## Polar metabolites in serum of pregnant E12.5 mice after saline injection (HILIC negative mode)

Pregnant mice at gestational day 12.5 received a control saline injection, and their serum was collected three hours later. Methanol extracts were analysed by HILIC with negative-mode Orbitrap mass spectrometry, which mainly captures organic acids, fatty acids and other anionic metabolites.

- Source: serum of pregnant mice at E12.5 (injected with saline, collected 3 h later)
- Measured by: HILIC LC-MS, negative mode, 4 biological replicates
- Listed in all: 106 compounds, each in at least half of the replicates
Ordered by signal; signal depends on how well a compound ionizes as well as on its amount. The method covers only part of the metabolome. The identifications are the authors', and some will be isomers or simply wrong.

1. Lactic acid
2. Citric acid or Isocitric acid
3. Linoleic acid
4. Oleic acid
5. Palmitic acid
6. Arachidonic acid
7. Taurine
8. Glutamine
9. Malic acid
10. Succinic acid
11. Leucine or Isoleucine
12. Gluconic acid
13. Uric acid
14. Palmitoleic acid
15. Stearic acid
16. Ascorbic acid 2-sulfate
17. 4-Hydroxybenzenesulfonic acid
18. Sulfuric acid
19. Isoleucine
20. Indoxyl sulfate
21. 2-Furoic acid
22. Phenylalanine
23. Tryptophan
24. Glucose
25. Valine
26. Hypoxanthine
27. Lysine
28. Xanthine
29. Arginine
30. 3-Hydroxybutyric acid or 3-Hydroxyisobutyric acid
31. 3-Hydroxy-3-methylglutaric acid
32. Alanine
33. Isethionic acid
34. Uracil
35. 2-Hydroxybutyric acid
36. Glutathione disulfide
37. Cholic acid
38. Threonine
39. LPA 16:0
40. Histidine
41. Inosine
42. Glutamic acid
43. Creatine
44. Cysteine-glutathione disulfide
45. Methyl galactoside
46. Tyrosine
47. Pantothenic acid
48. Proline
49. Fumaric acid
50. Fucose
51. Methionine sulfoxide
52. Corticosterone
53. myo-Inositol
54. N-Acetylaspartic acid
55. Indolelactic acid
56. Glycerol 3-phosphate
57. LPE 18:0
58. Aspartic acid
59. Citrulline
60. Pseudouridine
61. 4-Pyridoxic acid
62. Homovanillic acid
63. Ribose 1-phosphate
64. Serine
65. Orotic acid
66. Hydroxyproline or 5-Aminolevulinic acid
67. N-Acetylphenylalanine
68. Hexose phosphate
69. Homoarginine
70. Betaine
71. Phosphoenolpyruvic acid
72. Uridine
73. gamma-Glu-Gln
74. N2-Acetylornithine
75. Cholesterol sulfate
76. N-Acetylserine
77. Hydroxyacetone phosphate
78. Asparagine
79. Phosphoethanolamine
80. Ornithine
81. Cytidine
82. AMP
83. N-Acetylglycine
84. N-Acetylglutamine
85. Ophthalmic acid
86. Deoxycytidine
87. CAR 2:0
88. Lyxose
89. N-Acetylglutamic acid
90. Guanosine
91. 3-Ureidopropionic acid
92. N6-Methyllysine
93. 2-Aminoadipic acid
94. Tocopherol
95. ADP-ribose
96. N-Acetyllysine
97. 2-Hydroxytetradecanoic acid
98. N-Acetylasparagine
99. UDP-N-acetylglucosamine
100. Xylitol or Arabitol or Ribitol
101. Glycerophosphocholine
102. Phosphocholine
103. Quinolinic acid
104. Fructose 1,6-bisphosphate
105. 6-Phosphogluconic acid
106. GDP-mannose

Apart from lactate and citrate or isocitrate, the most intense signals are free fatty acids (linoleic, oleic, palmitic and arachidonic acid), consistent with circulating non-esterified fatty acids. Corticosterone is detected at a modest level.